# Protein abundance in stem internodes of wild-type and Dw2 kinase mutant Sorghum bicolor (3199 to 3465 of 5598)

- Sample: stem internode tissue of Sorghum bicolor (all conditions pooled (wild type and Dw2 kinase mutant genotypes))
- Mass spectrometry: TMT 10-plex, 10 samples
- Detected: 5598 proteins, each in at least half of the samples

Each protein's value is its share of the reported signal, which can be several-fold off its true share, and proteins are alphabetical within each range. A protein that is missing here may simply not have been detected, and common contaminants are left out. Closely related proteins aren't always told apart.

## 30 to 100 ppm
Arabidopsis indigoidine synthase A family protein Rice uncharacterized protein yeiN, putative, expressed (Sobic.001G004200.1); Arabidopsis Ribosomal protein L22p/L17e family protein Rice ribosomal protein L22, putative, expressed (Sobic.001G016400.1); Arabidopsis Mevalonate/galactokinase family protein Rice GHMP kinases ATP-binding protein, putative, expressed (Sobic.001G026000.1); Arabidopsis UDP-Glycosyltransferase superfamily protein Rice cytokinin-N-glucosyltransferase 1, putative, expressed (Sobic.001G030900.3); Arabidopsis Nucleotide-diphospho-sugar transferases superfamily protein Rice expressed protein (Sobic.001G042500.1); Arabidopsis calcium-dependent protein kinase 19 Rice CAMK_CAMK_like.24 - CAMK includes calcium/calmodulin depedent protein kinases, expressed (Sobic.001G045000.1); Arabidopsis RNA-binding (RRM/RBD/RNP motifs) family protein Rice RNA recognition motif containing protein, putative, expressed (Sobic.001G052400.3); Arabidopsis TPX2 (targeting protein for Xklp2) protein family Rice seed specific protein Bn15D14A, putative, expressed (Sobic.001G054700.1); Arabidopsis Guanylate-binding family protein Rice GTP binding protein, putative, expressed (Sobic.001G056800.1); Arabidopsis Tetratricopeptide repeat (TPR)-like superfamily protein Rice expressed protein (Sobic.001G065000.2); Arabidopsis GTP-binding protein-related Rice GTP-binding protein, putative, expressed (Sobic.001G069500.1); Arabidopsis Rice expressed protein (Sobic.001G073400.1); Arabidopsis ZPR1 zinc-finger domain protein Rice zinc finger family protein, putative, expressed (Sobic.001G082000.1); Arabidopsis cytochrome B5 isoform A Rice cytochrome b5-like Heme/Steroid binding domain containing protein, expressed (Sobic.001G086300.1); Arabidopsis ser/arg-rich protein kinase 4 Rice SRPK4, putative, expressed (Sobic.001G090100.1); Arabidopsis deoxyhypusine synthase Rice deoxyhypusine synthase, putative, expressed (Sobic.001G096300.1); Arabidopsis SSXT family protein Rice GRF-interacting factor 1, putative, expressed (Sobic.001G101700.2); Arabidopsis alpha/beta-Hydrolases superfamily protein Rice lecithin cholesterol acyltransferase, putative, expressed (Sobic.001G103800.2); Arabidopsis Rice expressed protein (Sobic.001G117300.1); Arabidopsis Phospholipase A2 family protein Rice phospholipase A2, putative, expressed (Sobic.001G120400.1); Arabidopsis pescadillo-related Rice BRCA1 C Terminus domain containing protein, expressed (Sobic.001G126600.1); Arabidopsis Tetratricopeptide repeat (TPR)-like superfamily protein Rice expressed protein (Sobic.001G131700.1); Arabidopsis 5\-AMP-activated protein kinase-related Rice 5-AMP-activated protein kinase-related, putative, expressed (Sobic.001G134100.2); Arabidopsis Oligosaccharyltransferase complex/magnesium transporter family protein Rice OST3/OST6 family protein, putative, expressed (Sobic.001G188700.1); Arabidopsis Polynucleotidyl transferase, ribonuclease H-like superfamily protein Rice expressed protein (Sobic.001G229300.2); Arabidopsis RAB GTPase homolog C2A Rice ras-related protein, putative, expressed (Sobic.001G230900.1); Arabidopsis histone acetyltransferase of the GNAT family 1 Rice histone acetyltransferase GCN5, putative, expressed (Sobic.001G248100.1).
Arabidopsis acylaminoacyl-peptidase-related Rice OsPOP22 - Putative Prolyl Oligopeptidase homologue, expressed (Sobic.001G248200.1); Arabidopsis signal responsive 1 Rice calmodulin-binding transcription activator, putative, expressed (Sobic.001G261501.2); Arabidopsis ARF-GAP domain 8 Rice GTPase-activating protein, putative, expressed (Sobic.001G287800.1); Arabidopsis BAH domain (Sobic.001G289600.1); Arabidopsis AT hook motif DNA-binding family protein Rice AT hook motif domain containing protein, expressed (Sobic.001G289900.2); Arabidopsis pleckstrin homology (PH) domain-containing protein Rice expressed protein (Sobic.001G293700.2); Arabidopsis Rice expressed protein (Sobic.001G304400.1); Arabidopsis Peroxidase superfamily protein Rice peroxidase precursor, putative, expressed (Sobic.001G314000.1); Arabidopsis 2-oxoglutarate (2OG) and Fe(II)-dependent oxygenase superfamily protein Rice transposon protein, putative, unclassified, expressed (Sobic.001G321000.1); Arabidopsis binding Rice NOC3 - Putative nucleolar complex subunit 3, expressed (Sobic.001G335300.1); Arabidopsis Transducin/WD40 repeat-like superfamily protein Rice WD domain, G-beta repeat domain containing protein, expressed (Sobic.001G346300.1); Arabidopsis proteasome subunit PAB1 Rice peptidase, T1 family, putative, expressed (Sobic.001G352800.1); Arabidopsis dgd1 suppressor 1 Rice expressed protein (Sobic.001G368100.1); Arabidopsis NAD(P)-binding Rossmann-fold superfamily protein Rice NAD dependent epimerase/dehydratase family protein, putative, expressed (Sobic.001G400000.1); Arabidopsis transducin family protein / WD-40 repeat family protein Rice NUC189 domain containing protein, expressed (Sobic.001G401400.1); Arabidopsis Rice expressed protein (Sobic.001G404600.1); Arabidopsis arogenate dehydratase 2 Rice P-protein, putative, expressed (Sobic.001G410000.1); Arabidopsis hydroxyproline-rich glycoprotein family protein Rice (Sobic.001G428400.1); Arabidopsis Protein of unknown function (DUF3353) Rice expressed protein (Sobic.001G433100.4); Arabidopsis Rice AGAP008572-PA, putative, expressed (Sobic.001G434200.1); Arabidopsis FAD/NAD(P)-binding oxidoreductase family protein Rice squalene monooxygenase, putative, expressed (Sobic.001G447600.1); Arabidopsis Rice expressed protein (Sobic.001G451901.1); Arabidopsis beta-hexosaminidase 2 Rice beta-hexosaminidase precursor, putative, expressed (Sobic.001G453600.1); Arabidopsis zinc ion binding (Sobic.001G473600.2); Arabidopsis Rice expressed protein (Sobic.001G475200.1); Arabidopsis Ubiquitin carboxyl-terminal hydrolase-related protein Rice ubiquitin carboxyl-terminal hydrolase domain containing protein, expressed (Sobic.001G493700.2); Arabidopsis Cytidine/deoxycytidylate deaminase family protein Rice riboflavin biosynthesis protein ribD, putative, expressed (Sobic.001G531400.1).
Arabidopsis Remorin family protein Rice remorin, putative, expressed (Sobic.001G535400.1); Arabidopsis Rice acidic leucine-rich nuclear phosphoprotein 32-related protein 1, putative, expressed (Sobic.001G541500.1); Arabidopsis Rice expressed protein (Sobic.002G002100.1); Arabidopsis urease Rice expressed protein (Sobic.002G009300.1); Arabidopsis GYF domain-containing protein Rice GYF domain containing protein, putative, expressed (Sobic.002G029100.1); Arabidopsis FAD-linked oxidases family protein Rice FAD-linked oxidoreductase protein, putative, expressed (Sobic.002G042400.1); Arabidopsis histone deacetylase 15 Rice histone deacetylase, putative, expressed (Sobic.002G043100.3); Arabidopsis Small nuclear ribonucleoprotein family protein Rice LSM domain containing protein, expressed (Sobic.002G045100.1); Arabidopsis NDR1/HIN1-like 2 Rice harpin-induced protein 1 domain containing protein, expressed (Sobic.002G092700.1); Arabidopsis LUC7 N_terminus domain-containing protein Rice RNA-binding protein Luc7-like, putative, expressed (Sobic.002G127100.6); Arabidopsis Protein of unknown function (DUF1218) Rice fiber protein Fb34, putative, expressed (Sobic.002G128800.1); Arabidopsis Zinc finger, C3HC4 type (RING finger) family protein Rice RING zinc finger protein, putative, expressed (Sobic.002G129000.1); Arabidopsis homolog of histone chaperone HIRA Rice WD domain, G-beta repeat domain containing protein, expressed (Sobic.002G134200.1); Arabidopsis 26S proteasome regulatory subunit, putative Rice 26S proteasome non-ATPase regulatory subunit 9, putative, expressed (Sobic.002G204000.1); Arabidopsis Rice expressed protein (Sobic.002G237200.1); Arabidopsis Auxin-responsive family protein Rice membrane protein, putative, expressed (Sobic.002G254900.1); Arabidopsis RNA binding Rice RNA recognition motif containing protein, expressed (Sobic.002G264200.2); Arabidopsis Thioesterase/thiol ester dehydrase-isomerase superfamily protein Rice acyl-coenzyme A thioesterase 10, mitochondrial precursor, putative, expressed (Sobic.002G265300.1); Arabidopsis BCL-2-associated athanogene 1 Rice BAG domain-containing protein, putative, expressed (Sobic.002G270000.1); Arabidopsis pantothenate kinase 2 Rice pantothenate kinase, putative, expressed (Sobic.002G275700.1); Arabidopsis ACT-like protein tyrosine kinase family protein Rice protein kinase family protein, putative, expressed (Sobic.002G283300.1); Arabidopsis high mobility group B3 Rice HMG1/2, putative, expressed (Sobic.002G289800.3); Arabidopsis 2 iron, 2 sulfur cluster binding Rice CDGSH iron sulfur domain-containing protein 1, putative, expressed (Sobic.002G297900.1); Arabidopsis calmodulin binding (Sobic.002G306000.3); Arabidopsis UDP-glucosyl transferase 71C4 Rice UDP-glucoronosyl and UDP-glucosyl transferase domain containing protein, expressed (Sobic.002G311601.1); Arabidopsis O-Glycosyl hydrolases family 17 protein Rice glucan endo-1,3-beta-glucosidase precursor, putative, expressed (Sobic.002G314500.3); Arabidopsis Translation initiation factor SUI1 family protein Rice translation initiation factor SUI1, putative, expressed (Sobic.002G324200.1).
Arabidopsis PapD-like superfamily protein Rice MSP domain containing protein, putative, expressed (Sobic.002G338200.1); Arabidopsis RING/FYVE/PHD zinc finger superfamily protein Rice zinc finger family protein, putative, expressed (Sobic.002G348600.1); Arabidopsis SUMO-activating enzyme 2 Rice SUMO-activating enzyme subunit 2, putative, expressed (Sobic.002G357100.1); Arabidopsis Protein kinase superfamily protein Rice CAMK_CAMK_like.7 - CAMK includes calcium/calmodulin depedent protein kinases, expressed (Sobic.002G379400.1); Arabidopsis Pectinacetylesterase family protein Rice pectinacetylesterase domain containing protein, expressed (Sobic.002G388600.1); Arabidopsis Peptidase C15, pyroglutamyl peptidase I-like Rice pyrrolidone-carboxylate peptidase, putative, expressed (Sobic.002G393000.1); Arabidopsis Rice expressed protein (Sobic.002G393500.1); Arabidopsis Got1/Sft2-like vescicle transport protein family Rice SFT2, putative, expressed (Sobic.002G398000.1); Arabidopsis Ribosomal protein S5 domain 2-like superfamily protein Rice ribosomal protein, putative, expressed (Sobic.002G402500.1); Arabidopsis transducin family protein / WD-40 repeat family protein Rice expressed protein (Sobic.002G430000.8); Arabidopsis ENTH/VHS/GAT family protein Rice VHS and GAT domain containing protein, expressed (Sobic.003G008500.1); Arabidopsis Phosphoenolpyruvate carboxylase family protein Rice 3-methyl-2-oxobutanoate hydroxymethyltransferase, putative, expressed (Sobic.003G011800.1); Arabidopsis Small nuclear ribonucleoprotein family protein Rice LSM domain containing protein, expressed (Sobic.003G018600.1); Arabidopsis Ribosomal protein L23/L15e family protein Rice ribosomal protein L23 family protein, putative, expressed (Sobic.003G022800.2); Arabidopsis Peroxidase superfamily protein Rice peroxidase precursor, putative, expressed (Sobic.003G024700.1); Sobic.003G037000.1; Arabidopsis syntaxin of plants 32 Rice syntaxin, putative, expressed (Sobic.003G043400.1); Arabidopsis don-glucosyltransferase 1 Rice cytokinin-O-glucosyltransferase 3, putative, expressed (Sobic.003G047800.1); Arabidopsis Basic-leucine zipper (bZIP) transcription factor family protein Rice transcription factor HY5, putative, expressed (Sobic.003G049400.1); Arabidopsis Transcription elongation factor (TFIIS) family protein Rice IWS1 C-terminus family protein, putative, expressed (Sobic.003G073000.1); Arabidopsis alpha/beta-Hydrolases superfamily protein Rice hydrolase, alpha/beta fold family domain containing protein, expressed (Sobic.003G116700.1); Arabidopsis phosphoadenosine phosphosulfate (PAPS) reductase family protein Rice phosphoadenosine phosphosulfate, putative, expressed (Sobic.003G118200.1); Arabidopsis thylakoid ATP/ADP carrier Rice mitochondrial carrier protein, putative, expressed (Sobic.003G122300.1); Arabidopsis Rice expressed protein (Sobic.003G144300.1); Arabidopsis alpha/beta-Hydrolases superfamily protein Rice esterase/lipase/thioesterase family protein, putative, expressed (Sobic.003G150200.1); Arabidopsis RNA-binding (RRM/RBD/RNP motifs) family protein Rice RNA recognition motif containing protein, putative, expressed (Sobic.003G165101.1); Arabidopsis cation exchanger 3 Rice sodium/calcium exchanger protein, putative, expressed (Sobic.003G184765.1).
Arabidopsis Rice ZmGR2c, putative, expressed (Sobic.003G194200.4); Arabidopsis Ribosomal protein L34 Rice 50S ribosomal protein, putative, expressed (Sobic.003G194300.1); Arabidopsis Protein phosphatase 2A, regulatory subunit PR55 Rice serine/threonine protein phosphatase 2A 55 kDa regulatory subunit B, putative, expressed (Sobic.003G209200.2); Arabidopsis heat stable protein 1 Rice stress responsive A/B Barrel domain containing protein, expressed (Sobic.003G210100.1); Arabidopsis centromere protein C Rice CENP-C1, putative, expressed (Sobic.003G221500.1); Arabidopsis Pectin lyase-like superfamily protein Rice polygalacturonase, putative, expressed (Sobic.003G223100.1); Arabidopsis Mitochondrial outer membrane translocase complex, subunit Tom7 Rice mitochondrial import receptor subunit TOM7-1, putative, expressed (Sobic.003G227200.1); Arabidopsis nucleotide transporter 1 Rice plastidic ATP/ADP-transporter, putative, expressed (Sobic.003G237400.1); Arabidopsis Nucleotidylyl transferase superfamily protein Rice cytidylyltransferase domain containing protein, expressed (Sobic.003G264000.2); Arabidopsis Pyridoxal phosphate (PLP)-dependent transferases superfamily protein Rice alliin lyase precursor, putative, expressed (Sobic.003G277800.1); Arabidopsis phenylalanyl-tRNA synthetase class IIc family protein Rice phenylalanyl-tRNA synthetase, putative, expressed (Sobic.003G287900.2); Arabidopsis pyrimidin 4 Rice dihydropyrimidinase, putative, expressed (Sobic.003G294100.2); Arabidopsis receptor like protein 51 Rice leucine rich repeat family protein, putative, expressed (Sobic.003G296500.2); Arabidopsis P-loop containing nucleoside triphosphate hydrolases superfamily protein Rice AAA-type ATPase family protein, putative, expressed (Sobic.003G300900.1); Arabidopsis reversibly glycosylated polypeptide 1 Rice alpha-1,4-glucan-protein synthase, putative, expressed (Sobic.003G304600.1); Arabidopsis Serine carboxypeptidase S28 family protein Rice OsProCP1 - Putative Lysosomal Pro-x Carboxypeptidase homologue, expressed (Sobic.003G308300.1); Arabidopsis secretory carrier 3 Rice secretory carrier-associated membrane protein, putative, expressed (Sobic.003G316850.1); Arabidopsis Exostosin family protein Rice exostosin family domain containing protein, expressed (Sobic.003G360300.1); Arabidopsis Rice expressed protein (Sobic.003G365700.1); Arabidopsis Tetratricopeptide repeat (TPR)-like superfamily protein Rice PPR repeat domain containing protein, putative, expressed (Sobic.003G388900.1); Arabidopsis NmrA-like negative transcriptional regulator family protein Rice isoflavone reductase homolog IRL, putative, expressed (Sobic.003G394600.1); Arabidopsis delta(3,5),delta(2,4)-dienoyl-CoA isomerase 1 Rice enoyl-CoA hydratase/isomerase family protein, putative, expressed (Sobic.003G409400.1); Arabidopsis FAD-dependent oxidoreductase family protein Rice FAD dependent oxidoreductase domain containing protein, expressed (Sobic.003G434600.1); Arabidopsis hydroperoxide lyase 1 Rice cytochrome P450, putative, expressed (Sobic.004G007500.1); Arabidopsis Zinc-binding ribosomal protein family protein Rice ribosomal protein L37, putative, expressed (Sobic.004G008400.1); Arabidopsis Chlorophyll A-B binding family protein Rice expressed protein (Sobic.004G024600.1); Arabidopsis HSP20-like chaperones superfamily protein Rice hsp20/alpha crystallin family protein, putative, expressed (Sobic.004G026300.1).
Arabidopsis WHIRLY 2 Rice whirly transcription factor domain containing protein, expressed (Sobic.004G047500.1); Arabidopsis tubulin folding cofactor E / Pfifferling (PFI) Rice tubulin-specific chaperone E, putative, expressed (Sobic.004G057100.1); Arabidopsis 4-coumarate:CoA ligase 2 Rice AMP-binding domain containing protein, expressed (Sobic.004G062500.1); Arabidopsis fumarylacetoacetase, putative Rice fumarylacetoacetase, putative, expressed (Sobic.004G080100.2); Arabidopsis Metallopeptidase M24 family protein Rice xaa-Pro dipeptidase, putative, expressed (Sobic.004G096700.1); Arabidopsis Rice expressed protein (Sobic.004G105500.1); Arabidopsis Protein phosphatase 2C family protein Rice protein phosphatase 2C, putative, expressed (Sobic.004G113600.3); Arabidopsis Pre-mRNA-splicing factor 3 Rice expressed protein (Sobic.004G115350.2); Arabidopsis Rice expressed protein (Sobic.004G128000.1); Arabidopsis hydroxyproline-rich glycoprotein family protein Rice wiskott-Aldrich syndrome protein family member 2, putative, expressed (Sobic.004G137900.2); Arabidopsis DCD (Development and Cell Death) domain protein Rice copine, putative, expressed (Sobic.004G158700.1); Arabidopsis Galactosyl transferase GMA12/MNN10 family protein Rice glycosyltransferase, putative, expressed (Sobic.004G164000.1); Arabidopsis Ribosomal RNA processing Brix domain protein Rice Brix domain containing protein, putative, expressed (Sobic.004G198500.1); Arabidopsis ARF-GAP domain 2 Rice ARF GTPase-activating domain-containing protein, putative, expressed (Sobic.004G223300.2); Arabidopsis expansin B3 Rice expansin precursor, putative, expressed (Sobic.004G227900.2); Arabidopsis HVA22 homologue A Rice HVA22, putative, expressed (Sobic.004G237200.1); Arabidopsis Auxin efflux carrier family protein Rice auxin efflux carrier component, putative, expressed (Sobic.004G240900.2); Arabidopsis ARG1-like 1 Rice heat shock protein DnaJ, putative, expressed (Sobic.004G242700.2); Arabidopsis diacylglycerol acyltransferase family Rice diacylglycerol O-acyltransferase, putative, expressed (Sobic.004G261900.1); Arabidopsis monodehydroascorbate reductase 4 Rice monodehydroascorbate reductase, putative, expressed (Sobic.004G266500.2); Arabidopsis clathrin adaptor complexes medium subunit family protein Rice coatomer subunit delta, putative, expressed (Sobic.004G270000.3); Arabidopsis Rice expressed protein (Sobic.004G276100.2); Arabidopsis ATP-dependent caseinolytic (Clp) protease/crotonase family protein Rice enoyl-CoA hydratase/isomerase family protein, putative, expressed (Sobic.004G297400.7); Arabidopsis Adenine nucleotide alpha hydrolases-like superfamily protein Rice BTB1 - Bric-a-Brac,Tramtrack, Broad Complex BTB domain, expressed (Sobic.004G306400.1); Arabidopsis PLAC8 family protein Rice uncharacterized Cys-rich domain containing protein, putative, expressed (Sobic.004G308100.1); Arabidopsis tRNA synthetase class I (I, L, M and V) family protein Rice tRNA synthetase class I, putative, expressed (Sobic.004G317700.1); Arabidopsis diacylglycerol kinase 7 Rice diacylglycerol kinase, putative, expressed (Sobic.004G324100.1).
Arabidopsis protein kinase family protein / WD-40 repeat family protein Rice WD domain and HEAT domain containing protein, putative, expressed (Sobic.004G331100.4); Arabidopsis HXXXD-type acyl-transferase family protein Rice transferase family protein, putative, expressed (Sobic.004G348700.1); Arabidopsis Galactose oxidase/kelch repeat superfamily protein Rice kelch repeat protein, putative, expressed (Sobic.004G350700.1); Arabidopsis 26S proteasome regulatory subunit, putative (RPN5) Rice proteasome subunit, putative, expressed (Sobic.004G353200.1); Arabidopsis Putative integral membrane protein conserved region (DUF2404) Rice expressed protein (Sobic.004G353800.1); Arabidopsis Outer membrane OMP85 family protein Rice outer membrane protein, OMP85 family, putative, expressed (Sobic.005G004100.1); Arabidopsis light harvesting complex of photosystem II 5 Rice chlorophyll A-B binding protein, putative, expressed (Sobic.005G087000.1); Arabidopsis chitinase A Rice glycosyl hydrolase, putative, expressed (Sobic.005G099000.1); Arabidopsis pfkB-like carbohydrate kinase family protein Rice expressed protein (Sobic.005G106900.1); Arabidopsis GDP-D-mannose 3\,5\-epimerase Rice NAD dependent epimerase/dehydratase family protein, putative, expressed (Sobic.005G168600.2); Arabidopsis 3-phosphoserine phosphatase Rice phosphoserine phosphatase, chloroplast precursor, putative, expressed (Sobic.005G194900.1); Arabidopsis 40s ribosomal protein SA B Rice ribosomal protein S2, putative, expressed (Sobic.005G229300.1); Arabidopsis rhomboid protein-related Rice OsRhmbd10 - Putative Rhomboid homologue, expressed (Sobic.006G002700.1); Arabidopsis AAR2 protein family Rice expressed protein (Sobic.006G013100.2); Arabidopsis actin-related protein 9 Rice actin, putative, expressed (Sobic.006G029100.2); Arabidopsis Calmodulin-binding protein Rice calmodulin binding protein, putative, expressed (Sobic.006G092400.1); Arabidopsis Leucine-rich repeat receptor-like protein kinase family protein Rice receptor protein kinase CLAVATA1 precursor, putative, expressed (Sobic.006G116200.1); Arabidopsis Rice transglutaminase, putative, expressed (Sobic.006G120800.4); Arabidopsis Rice steroid nuclear receptor, ligand-binding, putative, expressed (Sobic.006G125400.1); Arabidopsis Translation elongation factor EFG/EF2 protein Rice elongation factor, putative, expressed (Sobic.006G161500.1); Arabidopsis scramblase-related Rice scramblase, putative, expressed (Sobic.006G201800.1); Arabidopsis Actin-like ATPase superfamily protein Rice FGGY family of carbohydrate kinases, putative, expressed (Sobic.006G239800.1); Arabidopsis carboxylesterases Rice acyl-protein thioesterase, putative, expressed (Sobic.006G259401.1); Arabidopsis vacuolar protein sorting 41 Rice WD domain, G-beta repeat domain containing protein, expressed (Sobic.006G264000.2); Arabidopsis Rice expressed protein (Sobic.006G266100.1); Arabidopsis allantoinase Rice allantoinase, putative, expressed (Sobic.006G270100.1); Arabidopsis acyl-CoA binding protein 2 Rice acyl-CoA-binding domain-containing protein 6, putative, expressed (Sobic.006G270900.1).
Arabidopsis transmembrane kinase 1 Rice receptor protein kinase TMK1 precursor, putative, expressed (Sobic.006G274866.1); Arabidopsis farnesylcysteine lyase Rice prenylcysteine oxidase 1 precursor, putative, expressed (Sobic.006G281500.1); Arabidopsis adenosine monophosphate kinase Rice adenylate kinase, putative, expressed (Sobic.007G009200.1); Arabidopsis Ribosomal protein L19 family protein Rice 50S ribosomal protein L19, chloroplast precursor, putative, expressed (Sobic.007G012900.2); Arabidopsis DNAse I-like superfamily protein Rice endonuclease/exonuclease/phosphatase family domain containing protein, expressed (Sobic.007G031300.4); Arabidopsis P-loop containing nucleoside triphosphate hydrolases superfamily protein Rice transposon protein, putative, CACTA, En/Spm sub-class, expressed (Sobic.007G050400.1); Arabidopsis Transducin/WD40 repeat-like superfamily protein Rice mitotic checkpoint protein, putative, expressed (Sobic.007G061000.2); Arabidopsis AICARFT/IMPCHase bienzyme family protein Rice bifunctional purine biosynthesis protein purH, putative, expressed (Sobic.007G075200.2); Arabidopsis Rice expressed protein (Sobic.007G086500.2); Arabidopsis Iron-sulphur cluster biosynthesis family protein Rice IscA-like iron-sulfur assembly protein, mitochondrial precursor, putative, expressed (Sobic.007G105900.2); Arabidopsis hydrolases, acting on acid anhydrides, in phosphorus-containing anhydrides (Sobic.007G126500.2); Arabidopsis Protein of unknown function (DUF1712) Rice myrosinase precursor, putative, expressed (Sobic.007G132100.1); Arabidopsis alpha/beta-Hydrolases superfamily protein Rice gibberellin receptor GID1L2, putative, expressed (Sobic.007G157900.1); Arabidopsis NADH-ubiquinone oxidoreductase-related Rice fiber protein Fb14, putative, expressed (Sobic.007G172300.1); Arabidopsis Transducin/WD40 repeat-like superfamily protein Rice WD domain, G-beta repeat domain containing protein, expressed (Sobic.007G173700.3); Arabidopsis methionine aminopeptidase 2B Rice peptidase, M24 family protein, putative, expressed (Sobic.007G184500.1); Arabidopsis 3\-5\-exoribonuclease family protein Rice exosome complex exonuclease, putative, expressed (Sobic.007G191600.1); Arabidopsis P-loop containing nucleoside triphosphate hydrolases superfamily protein Rice ras-related protein, putative, expressed (Sobic.007G197600.1); Arabidopsis elongator protein 2 Rice WD domain, G-beta repeat domain containing protein, expressed (Sobic.007G220300.2); Arabidopsis GTP cyclohydrolase II Rice riboflavin biosynthesis protein ribAB, chloroplast precursor, putative, expressed (Sobic.007G227000.1); Arabidopsis Transducin/WD40 repeat-like superfamily protein Rice WD domain, G-beta repeat domain containing protein, expressed (Sobic.008G017200.2); Arabidopsis Rice expressed protein (Sobic.008G018300.3); Arabidopsis chloroplast outer envelope protein 37 Rice outer envelope protein, putative, expressed (Sobic.008G078400.1); Arabidopsis quinolinate synthase Rice Fe-S metabolism associated domain containing protein, expressed (Sobic.008G089500.1); Arabidopsis SWIB/MDM2 domain superfamily protein Rice SWIB/MDM2 domain containing protein, expressed (Sobic.008G107800.1); Arabidopsis tetratricopeptide repeat (TPR)-containing protein Rice tetratricopeptide repeat domain containing protein, expressed (Sobic.008G132200.1); Arabidopsis TESMIN/TSO1-like CXC 2 Rice tesmin/TSO1-like CXC domain containing protein, expressed (Sobic.008G160500.1).
Arabidopsis homocysteine methyltransferase 2 Rice homocysteine S-methyltransferase protein, putative, expressed (Sobic.008G161700.1); Arabidopsis sodium proton exchanger, putative (NHX7) (SOS1) Rice sodium/hydrogen exchanger 7, putative, expressed (Sobic.008G192900.2); Arabidopsis pumilio 1 Rice pumilio-family RNA binding protein, putative, expressed (Sobic.009G010300.1); Arabidopsis agenet domain-containing protein Rice agenet domain containing protein, putative, expressed (Sobic.009G031500.2); Arabidopsis GLNB1 homolog Rice nitrogen regulatory protein P-II, putative, expressed (Sobic.009G032100.2); Arabidopsis RNA-binding (RRM/RBD/RNP motifs) family protein Rice RNA recognition motif containing protein, putative, expressed (Sobic.009G036900.1); Arabidopsis Tudor/PWWP/MBT superfamily protein Rice PWWP domain containing protein, expressed (Sobic.009G044300.1); Arabidopsis tonneau 2 (TON2) Rice serine/threonine-protein phosphatase 2A regulatory subunit B subunitgamma, putative, expressed (Sobic.009G044900.1); Arabidopsis nodulin MtN21 /EamA-like transporter family protein Rice solute carrier family 35 member E3, putative, expressed (Sobic.009G059500.1); Arabidopsis Rice expressed protein (Sobic.009G070400.1); Arabidopsis HAD superfamily, subfamily IIIB acid phosphatase Rice acid phosphatase, putative, expressed (Sobic.009G070800.3); Arabidopsis GDSL-like Lipase/Acylhydrolase superfamily protein Rice GDSL-like lipase/acylhydrolase, putative, expressed (Sobic.009G078500.1); Arabidopsis NADP-malic enzyme 4 Rice NADP-dependent malic enzyme, chloroplast precursor, putative, expressed (Sobic.009G108700.2); Arabidopsis complex 1 family protein / LVR family protein Rice expressed protein (Sobic.009G112900.1); Arabidopsis peroxisomal adenine nucleotide carrier 1 Rice mitochondrial carrier protein, putative, expressed (Sobic.009G126900.1); Arabidopsis Bax inhibitor-1 family protein Rice transmembrane BAX inhibitor motif-containing protein, putative, expressed (Sobic.009G131100.2); Arabidopsis isopentenyl diphosphate isomerase 1 Rice hydrolase, NUDIX family, domain containing protein, expressed (Sobic.009G137700.1); Arabidopsis Tetratricopeptide repeat (TPR)-like superfamily protein Rice NDP1, putative, expressed (Sobic.009G161900.1); Arabidopsis Fasciclin-like arabinogalactan family protein Rice fasciclin-like arabinogalactan protein, putative, expressed (Sobic.009G163700.1); Arabidopsis SELT-like protein precursor Rice selT-like protein precursor, putative, expressed (Sobic.009G168000.2); Sobic.009G178500.1; Arabidopsis zinc ion binding Rice ZOS5-11 - C2H2 zinc finger protein, expressed (Sobic.009G182700.2); Sobic.009G202801.1; Arabidopsis Leucine-rich repeat transmembrane protein kinase protein Rice receptor-like protein kinase, putative, expressed (Sobic.009G204900.1); Arabidopsis UDP-Glycosyltransferase superfamily protein Rice cytokinin-N-glucosyltransferase 1, putative, expressed (Sobic.009G230400.4); Arabidopsis Zinc finger C-x8-C-x5-C-x3-H type family protein Rice splicing factor U2AF, putative, expressed (Sobic.009G232700.3); Arabidopsis Major facilitator superfamily protein Rice transporter family protein, putative, expressed (Sobic.009G235900.1).
Arabidopsis S-adenosyl-L-methionine-dependent methyltransferases superfamily protein Rice methyltransferase, putative, expressed (Sobic.010G002600.4); Arabidopsis plastid developmental protein DAG, putative Rice DAG protein, chloroplast precursor, putative, expressed (Sobic.010G013900.1); Arabidopsis nudix hydrolase homolog 19 Rice hydrolase, NUDIX family protein, expressed (Sobic.010G030700.2); Arabidopsis Ubiquitin-associated/translation elongation factor EF1B protein Rice proline-rich cell wall protein-like, putative, expressed (Sobic.010G047400.1); Arabidopsis Inorganic H pyrophosphatase family protein Rice inorganic H+ pyrophosphatase, putative, expressed (Sobic.010G060600.1); Arabidopsis chromatin remodeling factor CHD3 (PICKLE) Rice CHD3-type chromatin-remodeling factor PICKLE, putative, expressed (Sobic.010G065300.1); Arabidopsis Leucine-rich receptor-like protein kinase family protein Rice receptor-like protein kinase 5 precursor, putative, expressed (Sobic.010G077000.2); Arabidopsis uclacyanin 1 Rice plastocyanin-like domain containing protein, putative, expressed (Sobic.010G086800.3); Arabidopsis Family of unknown function (DUF716) Rice viral-response family protein, expressed (Sobic.010G099200.8); Arabidopsis acylphosphatase family Rice acylphosphatase, putative, expressed (Sobic.010G109300.1); Arabidopsis decoy Rice 39S ribosomal protein L46, mitochondrial precursor, putative, expressed (Sobic.010G125100.1); Arabidopsis PHD finger protein-related Rice zinc finger protein, putative, expressed (Sobic.010G154000.1); Arabidopsis nuclear poly(a) polymerase Rice expressed protein (Sobic.010G167900.1); Arabidopsis K+ efflux antiporter 4 Rice transporter, monovalent cation:proton antiporter-2 family, putative, expressed (Sobic.010G168900.1); Arabidopsis protein phosphatase 2A-2 Rice OsPP2Ac-1 - Phosphatase 2A isoform 1 belonging to family 1, expressed (Sobic.010G174800.1); Arabidopsis Glycosyl hydrolase superfamily protein Rice glycosyl hydrolases family 17, putative, expressed (Sobic.010G186700.3); Arabidopsis Tubulin binding cofactor C domain-containing protein Rice tubulin binding cofactor C, putative, expressed (Sobic.010G192600.2); Arabidopsis Inositol monophosphatase family protein Rice fructose-1,6-bisphosphatase, putative, expressed (Sobic.010G219700.2); Arabidopsis Rice expressed protein (Sobic.010G226000.1); Arabidopsis Aldolase-type TIM barrel family protein Rice phosphosulfolactate synthase-related protein, putative, expressed (Sobic.010G233200.1); Arabidopsis Zinc finger protein 622 Rice ZOS6-08 - C2H2 zinc finger protein, expressed (Sobic.010G243200.1); Arabidopsis anaphase-promoting complex/cyclosome 2 Rice cullin family domain containing protein, putative, expressed (Sobic.010G252700.1); Arabidopsis zinc finger (C2H2 type) family protein Rice ZOS6-10 - C2H2 zinc finger protein, expressed (Sobic.010G258100.2); Arabidopsis FG-GAP repeat-containing protein Rice FG-GAP repeat-containing protein, putative, expressed (Sobic.010G278600.1).